**Arabidopsis thaliana At2g46140 (Desiccation-related protein At2g46140)**

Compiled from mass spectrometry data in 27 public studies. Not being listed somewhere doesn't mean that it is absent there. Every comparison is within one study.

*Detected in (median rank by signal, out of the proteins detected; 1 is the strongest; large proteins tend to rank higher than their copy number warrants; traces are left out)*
- root: rank 1200 of 4800 (7 studies, 440 to 3100)
- seed: rank 2000 of 7800 (1 study)
- whole plant: rank 2500 of 7700 (2 studies, 2200 to 2800)
- seedling: rank 2100 of 5200 (10 studies, middle half 1400 to 2500)
- cell suspension culture: rank 2100 of 4800 (1 study)
- cultured cells: rank 2000 of 3500 (3 studies, 660 to 3700)

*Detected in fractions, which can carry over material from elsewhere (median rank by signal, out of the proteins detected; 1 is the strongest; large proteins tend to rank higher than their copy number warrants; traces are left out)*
- cell suspension culture, soluble fraction: rank 740 of 6000 (1 study)
- seed, monosomes: rank 1600 of 6300 (1 study)

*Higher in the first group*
- nitrogen starvation vs control with nitrogen [Arabidopsis thaliana Col-0 plants]: 2.5x (n=4)
- nitrogen starvation vs control with nitrogen, in atg5 knockout [Arabidopsis thaliana plants]: 1.8x (n=4)
- nitrogen starvation vs control with nitrogen, in atg7 knockout [Arabidopsis thaliana plants]: 1.9x (n=4)
- nitrogen starvation vs control with nitrogen, in atg8 nine-gene mutant [Arabidopsis thaliana plants]: 1.5x (n=4)

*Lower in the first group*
- phosphate vs phosphite [Arabidopsis thaliana suspension cell cultures]: 1.8x (n=4)
- YFP-AFP2 overexpression vs dwa1 dwa2 double mutant, both in dwa1 dwa2 background [dry seeds of Arabidopsis thaliana]: 1.9x (n=3)
- 72 h white light vs 0 h (etiolated) [whole seedlings of Arabidopsis thaliana Col-0 grown 3 days in the dark]: 2.2x (n=3)
- 96 h white light vs 0 h (etiolated) [whole seedlings of Arabidopsis thaliana Col-0 grown 3 days in the dark]: 2.5x (n=3)
- lincomycin vs untreated, in gun1-102 mutant [6-day-old Arabidopsis thaliana gun1-102 mutant seedlings]: 2.4x (n=3)
- light-grown vs dark-grown [Arabidopsis thaliana cell suspension cultures]: 2.3x (n=4)
- carbon starvation vs control with carbon [Arabidopsis thaliana Col-0 plants]: 1.5x (n=4)